Title: Sdf2l1 Stromal cell-derived factor 2-like protein 1 in Mus musculus [Q9ESP1] (entries 1 to 170 of 341)

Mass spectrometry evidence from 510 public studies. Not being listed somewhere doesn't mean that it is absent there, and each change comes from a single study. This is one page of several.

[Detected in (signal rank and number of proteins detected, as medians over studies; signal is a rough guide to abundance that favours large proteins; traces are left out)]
- pancreatic beta cells [#250 of 2700 (2 studies, 140 to 370)]
- cancer-associated fibroblasts [#390 of 5500 (1 study)]
- pancreas [#370 of 4800 (4 studies, 320 to 430)]
- liver-recruited macrophages [#430 of 4600 (1 study)]
- Paneth cells (Mus musculus with Salmonella enterica) [#430 of 4600 (1 study)]
- Paneth cells [#480 of 4600 (1 study)]
- macrophages [#570 of 5500 (2 studies, 480 to 660)]
- bone marrow-derived dendritic cells (Mus musculus with Murine coronavirus) [#390 of 2600 (1 study)]
- J774A.1 cells [#630 of 5900 (1 study)]
- IMG microglial cells [#740 of 7700 (2 studies, 690 to 780)]
- cultured microglia [#710 of 7000 (1 study)]
- bone marrow-derived dendritic cells [#450 of 2900 (2 studies, 380 to 520)]
- pancreatic islets [#630 of 5500 (7 studies, 280 to 910)]
- Hoxb8-derived macrophages [#650 of 5100 (2 studies, 410 to 890)]
- MIN6 cells [#740 of 5600 (2 studies, 390 to 1100)]
- sublingual gland [#620 of 3900 (1 study)]
- immortalized bone marrow-derived macrophages [#660 of 4400 (5 studies, 600 to 1400)]
- MutuDC cells [#840 of 6400 (1 study)]
- round spermatids [#840 of 6100 (2 studies, 740 to 940)]
- splenic red pulp macrophages [#860 of 6400 (1 study)]
- RAW264.7 cells [#760 of 4900 (5 studies, 530 to 1500)]
- hematopoietic progenitor cells [#880 of 6600 (1 study)]
- submandibular gland [#690 of 3900 (1 study)]
- γδT17 cells [#930 of 6100 (1 study)]
- intestinal epithelial cells [#1000 of 7300 (1 study)]
- Hoxb8 progenitor cells [#850 of 4800 (1 study)]
- renal proximal tubule cells [#560 of 2000 (1 study)]
- prostate [#700 of 3100 (2 studies, 460 to 930)]
- mast cells [#1000 of 6600 (1 study)]
- seminal vesicle [#320 of 560 (1 study)]
- BMA3.1A7 cells [#1000 of 5500 (1 study)]
- testis [#1000 of 5200 (9 studies, middle half 940 to 1300)]
- Neuro-2a cells [#1200 of 6900 (3 studies, 790 to 3500)]
- alveolar macrophages [#900 of 4000 (1 study)]
- BV-2 cells [#1100 of 6000 (5 studies, 570 to 3100)]
- blood progenitor cells [#1300 of 8300 (1 study)]
- liver sinusoidal endothelial cells [#1200 of 6500 (1 study)]
- natural killer cells [#990 of 4600 (2 studies, 940 to 1000)]
- peritoneal macrophages [#1200 of 6800 (1 study)]
- large intestine [#1300 of 7300 (1 study)]
- bone marrow-derived macrophages (Mus musculus with Mycobacterium avium) [#700 of 2100 (1 study)]
- pancreatic epithelial cells [#1100 of 5400 (1 study)]
- lineage-negative bone marrow cells [#980 of 4000 (1 study)]
- spermatocytes [#1300 of 7000 (1 study)]
- tenocytes [#1200 of 6200 (1 study)]
- AML cells [#1200 of 5600 (1 study)]
- Ba/F3 cells [#1100 of 4900 (3 studies, 1100 to 1200)]
- lacrimal gland [#610 of 1500 (1 study)]
- spinal cord macrophages [#1500 of 8400 (1 study)]
- bone marrow-derived macrophages [#980 of 3600 (13 studies, middle half 780 to 1300)]
- monocytic MDSCs [#720 of 1900 (1 study)]
- blood basophils [#1000 of 3700 (1 study)]
- bone marrow monocytes [#1100 of 4100 (1 study)]
- osteoclasts [#1000 of 3400 (1 study)]
- hepatocytes [#1100 of 3900 (5 studies, 760 to 1700)]
- cytotoxic T cells [#1400 of 6600 (5 studies, 770 to 1700)]
- marginal zone B cells [#1200 of 4900 (1 study)]
- sperm [#1200 of 4200 (3 studies, 580 to 1700)]
- splenic marginal zone B cells [#1200 of 4900 (1 study)]
- Renca cells [#540 of 920 (1 study)]
- bone marrow inflammatory monocytes [#1500 of 6700 (1 study)]
- pericytes [#1300 of 5000 (1 study)]
- small intestine [#1400 of 6000 (2 studies, 980 to 1900)]
- MEF cells [#1300 of 5100 (1 study)]
- intestine [#1500 of 6000 (4 studies, 930 to 2300)]
- small intestine epithelium [#1200 of 4200 (2 studies, 1200 to 1300)]
- CD4+ T cells [#1600 of 7100 (7 studies, 890 to 3600)]
- colon epithelial cells [#1500 of 5800 (4 studies, 1100 to 2100)]
- Hoxb8-derived neutrophils [#1200 of 3900 (1 study)]
- CGR8 cells [#1500 of 6000 (1 study)]
- microglia [#1500 of 5600 (10 studies, middle half 1100 to 2100)]
- CD8+ T cells [#1600 of 6500 (15 studies, middle half 1200 to 2200)]
- Purkinje cells [#1000 of 2600 (1 study)]
- mIMCD-3 cells [#1500 of 5100 (2 studies, 1300 to 1600)]
- spleen [#1600 of 6300 (12 studies, middle half 1400 to 2400)]
- T cells [#1600 of 6100 (3 studies, 1500 to 2300)]
- colon [#1200 of 3400 (11 studies, middle half 1100 to 1400)]
- activated T cells [#1000 of 2300 (1 study)]
- brain endothelial cells [#1400 of 4300 (5 studies, 1100 to 1600)]
- GT1-7 cells [#1300 of 3700 (1 study)]
- thymus [#1900 of 7800 (3 studies, 1700 to 3400)]
- TtT/GF cells [#960 of 2000 (1 study)]
- mammary xenograft tumor (Homo sapiens with Mus musculus) [#2000 of 8100 (1 study)]
- glomerulus [#1400 of 4200 (3 studies, 1200 to 2900)]
- activated B cells [#1900 of 7800 (2 studies, 1500 to 2400)]
- ML-1 cells [#1800 of 7000 (1 study)]
- RAW264.7 cells (Mus musculus with Streptococcus suis) [#1200 of 2800 (1 study)]
- full-grown oocytes [#1300 of 3200 (2 studies, 940 to 1600)]
- 1-cell embryo [#1000 of 2000 (2 studies, 960 to 1000)]
- B16 cells [#1700 of 5600 (1 study)]
- stomach [#2000 of 7700 (3 studies, 1700 to 2100)]
- oocytes [#1400 of 3700 (3 studies, 920 to 2100)]
- epididymal white adipose tissue [#1600 of 4800 (5 studies, 1200 to 2600)]
- liver [#1600 of 4900 (79 studies, middle half 1300 to 2100)]
- gonadal white adipocytes [#2000 of 7600 (1 study)]
- pulmonary artery smooth muscle cells [#1100 of 2200 (1 study)]
- jejunum [#1700 of 5400 (3 studies, 1600 to 2800)]
- activated splenocytes [#1700 of 5000 (1 study)]
- preosteoclasts [#1800 of 5600 (1 study)]
- LM3 cells [#1800 of 5800 (1 study)]
- pre-B cells [#1300 of 3000 (2 studies, 1000 to 1600)]
- germinal vesicle oocytes [#1500 of 3800 (2 studies, 970 to 2000)]
- immortalized macrophages [#1500 of 3400 (2 studies, 460 to 2500)]
- skin fibroblasts [#1800 of 5400 (1 study)]
- ileum [#2000 of 6100 (1 study)]
- proximal colon [#2000 of 5900 (1 study)]
- abscess interface (Mus musculus with Staphylococcus aureus) [#1200 of 2200 (1 study)]
- LLC cells [#1900 of 5500 (1 study)]
- metaphase II oocytes [#1000 of 1600 (1 study)]
- pluripotent stem cells [#2200 of 7000 (1 study)]
- colon epithelium (Mus musculus with Citrobacter rodentium) [#2100 of 6300 (1 study)]
- primary myoblasts [#1700 of 4100 (1 study)]
- visceral adipose tissue [#2100 of 6300 (2 studies, 1800 to 2400)]
- hepatoma cells [#2500 of 8600 (1 study)]
- pancreatic cancer cells [#2300 of 7100 (1 study)]
- Y1 cells [#1600 of 3400 (1 study)]
- primary hepatocytes [#1900 of 4900 (2 studies, 890 to 2900)]
- peritoneal exudate cells [#1900 of 4700 (1 study)]
- bone marrow [#2200 of 6200 (3 studies, 1500 to 2500)]
- calvarial osteoblasts [#1900 of 4800 (1 study)]
- ovary [#2300 of 6900 (2 studies, 2200 to 2400)]
- 2-cell embryo [#1300 of 2200 (1 study)]
- bone marrow neutrophils [#1800 of 4000 (3 studies, 1600 to 1900)]
- cecal submucosal edema [#1300 of 2100 (1 study)]
- cortical cultures (Mus musculus with Human alphaherpesvirus 1) [#1800 of 4100 (1 study)]
- MII oocytes [#1600 of 3000 (3 studies, 980 to 2200)]
- cecum [#1800 of 4200 (1 study)]
- neural stem cells [#1800 of 4000 (3 studies, 850 to 1900)]
- dorsal root ganglion macrophages [#1200 of 1900 (1 study)]
- bone marrow pro/pre-B cells [#1800 of 4200 (1 study)]
- lung tumor [#2000 of 5000 (2 studies, 1500 to 2600)]
- peritoneal mast cells [#2000 of 4700 (1 study)]
- right atrium [#2100 of 5500 (2 studies, 2100 to 2200)]
- B cells [#2200 of 6000 (3 studies, 2200 to 3100)]
- intestinal organoids [#2000 of 4600 (3 studies, 1100 to 3600)]
- distal colon [#2300 of 6000 (1 study)]
- intestinal crypts [#1900 of 4100 (1 study)]
- NCU10K cells [#1800 of 3600 (1 study)]
- kidney medullary cells [#1900 of 4200 (1 study)]
- embryonic fibroblasts [#2200 of 5500 (21 studies, middle half 1500 to 3000)]
- N9 microglia [#2400 of 6300 (1 study)]
- kidney glomerulus [#2800 of 8800 (1 study)]
- cardiac endothelial cells [#1400 of 2100 (1 study)]
- Th17 cells [#2000 of 4600 (2 studies, 1600 to 2500)]
- podocytes [#2300 of 5500 (2 studies, 1800 to 2700)]
- muscle [#1800 of 3500 (1 study)]
- NIH-3T3 cells [#2300 of 5700 (5 studies, 1600 to 3000)]
- iKras PDAC cells [#2200 of 5100 (1 study)]
- cortical GFP-negative cells [#1800 of 3200 (1 study)]
- Pfa1 cells [#2000 of 4100 (1 study)]
- pancreatic ductal adenocarcinoma xenograft (Homo sapiens with Mus musculus) [#1700 of 2800 (1 study)]
- left atrium [#2400 of 5300 (2 studies, 2100 to 2600)]
- C2C12 myotubes [#2000 of 3800 (3 studies, 1700 to 2500)]
- Hepa 1-6 cells [#2900 of 7800 (1 study)]
- small cell lung cancer cells [#2500 of 5700 (1 study)]
- gastric epithelial cells [#2200 of 4400 (1 study)]
- lung adenocarcinoma cells [#2500 of 5500 (1 study)]
- granulosa cells [#1900 of 3200 (1 study)]
- subcutaneous white adipose tissue [#2600 of 6100 (3 studies, 2500 to 3700)]
- spleen B cells [#2600 of 5900 (2 studies, 2200 to 3100)]
- T-cell blasts [#2200 of 4100 (1 study)]
- lung [#2600 of 5700 (18 studies, middle half 2000 to 3400)]
- blood myeloid cells [#2700 of 6000 (1 study)]
- C2C12 cells [#2700 of 6100 (2 studies, 2300 to 3100)]
- gastruloids [#2500 of 5000 (1 study)]
- embryonic stem cells [#2500 of 5000 (23 studies, middle half 2200 to 2800)]
- Th2 cells [#3000 of 7200 (2 studies, 2500 to 3500)]
- liver endothelial cells [#2200 of 4100 (1 study)]
- neuroblastoma tumor [#3200 of 8200 (2 studies, 2700 to 3700)]
- subcutaneous adipose tissue [#2800 of 6200 (2 studies, 2500 to 3000)]